rplY (Large ribosomal subunit protein bL25) in Escherichia coli

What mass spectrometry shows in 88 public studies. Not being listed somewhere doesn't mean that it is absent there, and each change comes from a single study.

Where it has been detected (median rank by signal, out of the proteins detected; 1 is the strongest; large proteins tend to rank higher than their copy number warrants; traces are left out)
- cultured cells (Escherichia coli with Escherichia virus T7): #38 of 2700 (1 study)
- biofilm: #70 of 2100 (2 studies, 22 to 120)
- cultured cells (Escherichia coli with Escherichia phage hildybeyeler): #91 of 2400 (1 study)
- cultured cells (Escherichia coli with Eggerthella lenta): #70 of 1300 (1 study)
- cultured cells (Escherichia coli with Piromyces finnis): #110 of 1600 (1 study)
- cultured cells: #120 of 1600 (71 studies, middle half 80 to 160)
- adhered cells: #190 of 1000 (1 study)
- SNU-C5 cells (Homo sapiens with Escherichia coli): #4000 of 9100 (1 study)

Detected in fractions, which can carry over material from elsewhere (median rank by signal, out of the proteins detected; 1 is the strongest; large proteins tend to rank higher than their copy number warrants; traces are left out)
- cultured cells, 50S ribosomal subunits: #22 of 560 (1 study)
- cultured cells, 50S ribosomal particles: #29 of 860 (1 study)
- cultured cells, soluble high molecular weight fraction: #62 of 1800 (1 study)
- cultured cells, 40S particles: #49 of 1000 (1 study)
- cultured cells, 30S ribosomal particles: #52 of 1000 (1 study)
- cultured cells, soluble fraction: #77 of 2100 (1 study)
- cultured cells, insoluble fraction: #92 of 1900 (3 studies, 33 to 130)
- cultured cells, ribosomes: #50 of 460 (2 studies, 48 to 51)
- cultured cells, 20S particles: #120 of 1100 (1 study)
- cultured cells, Tris-soluble fraction: #120 of 830 (1 study)
- cultured cells, membrane vesicles, gradient fraction 10: #160 of 1100 (1 study)
- cultured cells, membrane vesicles: #200 of 1500 (1 study)
- cultured cells, membranes: #220 of 1600 (2 studies, 130 to 310)
- cultured cells, membrane vesicles, gradient fraction 8: #250 of 2000 (1 study)
- cultured cells, membrane vesicles, gradient fraction 11: #250 of 1900 (1 study)
- cultured cells, extracellular vesicles: #170 of 750 (1 study)
- cultured cells, membrane vesicles, gradient fraction 7: #310 of 2000 (1 study)
- cultured cells, inclusion bodies: #280 of 1100 (1 study)
- cultured cells, membrane vesicles, gradient fraction 6: #380 of 2000 (1 study)
- cultured cells, membrane vesicles, gradient fraction 5: #490 of 2000 (1 study)
- cultured cells, protein aggregates: #640 of 2400 (1 study)

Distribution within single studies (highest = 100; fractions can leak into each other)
- fractions of cultured cells: membrane vesicles 100, membrane vesicles, gradient fraction 8 97, membrane vesicles, gradient fraction 10 93, membrane vesicles, gradient fraction 11 90, down to membrane vesicles, gradient fraction 3 27
- fractions of cultured cells: Tris-soluble fraction 100

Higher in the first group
- pta mutant vs wild type, in Escherichia coli cells: 1.7× (n=3)
- EPEC-1 infection (2 h) vs uninfected, in human SNU-C5 colorectal cancer cells: 13× (n=2)
- EPEC-2 infection (2 h) vs uninfected, in human SNU-C5 colorectal cancer cells: 11× (n=2)
- EPEC-1 TirAA infection (2 h) vs uninfected, in human SNU-C5 colorectal cancer cells: 16× (n=2)

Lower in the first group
- 40S particles vs 50S particles, both in rneΔMTS strain, in 40S particles from sucrose gradients of Escherichia coli K-12 cells vs 50S ribosomal particles from sucrose gradients of Escherichia coli K-12 cells: 3.9× (n=4)
- early stationary phase vs exponential phase, in Escherichia coli K-12 DH5α cells grown in M9LB medium: 1.4× (n=3)
- early stationary phase vs exponential phase, in OOPS interphase (protein-RNA adducts) from UV-cross-linked Escherichia coli K-12 DH5α cells grown in M9LB medium: 1.6× (n=3)
- K4M-derived strains (cnFDH) vs K4e parent (psFDH), during mevalonate production, in formatotrophic engineered Escherichia coli strains carrying a mevalonate pathway plasmid, grown on formate and glucose: 1.7× (n=4)
- K4M* strain vs K4e parental strain, during mevalonate production, in engineered formatotrophic Escherichia coli K4 strains carrying the mevalonate pathway plasmid: 1.7× (n=4)
- evolved K4Me1 vs K4e parental strain, during mevalonate production, in engineered formatotrophic Escherichia coli K4 strains carrying the mevalonate pathway plasmid: 1.8× (n=4)
- evolved K4Me2 vs K4e parental strain, during mevalonate production, in engineered formatotrophic Escherichia coli K4 strains carrying the mevalonate pathway plasmid: 1.7× (n=4)
- stationary phase (22 h) vs exponential phase (3 h), in Escherichia coli BLR(DE3) cells grown in Luria Bertani broth: 9.6× (n=5)

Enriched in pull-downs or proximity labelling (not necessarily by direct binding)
- DXPS-ABP 1 adduct pull-down vs biotin control, in pull-downs from Escherichia coli MG1655 lysate with immobilized DXPS-ABP 1 adducts: 3.1× (n=3, technical repeats)